Title: dual specificity mitogen-activated protein kinase kinase 1 (NP_001137188.1) in Sus scrofa

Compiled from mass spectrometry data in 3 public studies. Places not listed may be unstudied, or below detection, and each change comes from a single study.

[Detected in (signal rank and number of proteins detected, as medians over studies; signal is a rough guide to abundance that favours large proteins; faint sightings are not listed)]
- skeletal muscle (upper arm) | no. 660 of 1600 (1 study)
- skeletal muscle | no. 700 of 1800 (2 studies, 590 to 800)
- skeletal muscle (thigh) | no. 690 of 1700 (1 study)
- biceps femoris muscle | no. 610 of 910 (1 study)
- muscle satellite cells | no. 1200 of 2700 (1 study)